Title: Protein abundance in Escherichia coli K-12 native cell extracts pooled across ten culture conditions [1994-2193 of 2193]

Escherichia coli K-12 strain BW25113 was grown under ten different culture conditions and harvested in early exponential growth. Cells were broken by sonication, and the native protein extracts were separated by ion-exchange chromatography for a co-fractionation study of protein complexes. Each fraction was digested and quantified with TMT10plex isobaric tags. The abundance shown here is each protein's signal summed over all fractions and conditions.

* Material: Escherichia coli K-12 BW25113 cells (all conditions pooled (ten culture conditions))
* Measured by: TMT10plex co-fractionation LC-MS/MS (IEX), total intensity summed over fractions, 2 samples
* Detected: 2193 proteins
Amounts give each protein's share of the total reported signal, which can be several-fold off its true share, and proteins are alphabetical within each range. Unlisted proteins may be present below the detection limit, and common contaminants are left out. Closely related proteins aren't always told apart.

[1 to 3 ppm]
aroP; chbF; cirA; emtA; entB; fadI; fis; fixA; flxA; gatR; ghoS; hyaD; mdoH; melA; mgtA; mltB; mukF; nrfC; recB; rpoN; sapF.
sseB; ssuA; tam; tcyN; tsr; tusC; ugd; uxaA; vsr; waaF; yacL; yajI; ybhA; ybhC; ybiJ; ybjP; yccT; yhfZ; yibN; yjcE; yliI.
ymjA; yphC; zraR.

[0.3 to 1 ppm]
aas; abgA; acrR; agaS; aroM; ascB; caiD; chbG.
comR; cyaY; cynR; cysC; ddpX; decR; dosC; eutB.
fes; fimH; fiu; flgE; fliA; frc; fucA; gmhB.
hda; hemH; hslR; htpX; hycI; iclR; idnK; lldD.
lpxB; lrhA; lsrG; marR; mazE; msbA; nadR; ndh.
nikD; nudL; paaA; paaH; paaK; paaZ; paoB; pdeL.
pdeR; phnO; plsB; prmA; proP; pspB; rclR; recC.
recQ; recR; recX; rep; rhmA; rlmE; rpnC; rppH.
secF; selO; sfsB; sgbU; speC; srlD; srlE; srlR.
tfaE; tsuB; ulaG; waaY; xdhC; ybaL; ybiI; yceB.
yciW; ydcK; ydeP; ydhL; ydhY; ydiH; ydiR; yebG.
yecE; yfeK; yfeR; yfjD; ygcP; ygdI; yghJ; ygiL.
yhbS; yhdJ; yhdN; yiaJ; yidC; yihQ; yjaG; yjdP.
yjiL; yneG; ypfH; yphH; yqcA; yqeA.

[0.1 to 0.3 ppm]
adiA; aidB; amyA; dbpA; dgcP; dicC; ecpE; elaA; folB; galP; glcC; letA; mcrA; mepS; mtfA; pspC; qmcA; rbsR; rssA; selU; ttdR; ulaC; wbbK; yadI.
yafD; ybiW; ydcR; ydhX; yidZ; yijO; yraN.

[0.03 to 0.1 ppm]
cydA; fucK; nanS; polB; tolQ; uacR; ydfI; yecA; yegV; yqeC.

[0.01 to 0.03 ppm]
fdoH; intS; potA; yhfS.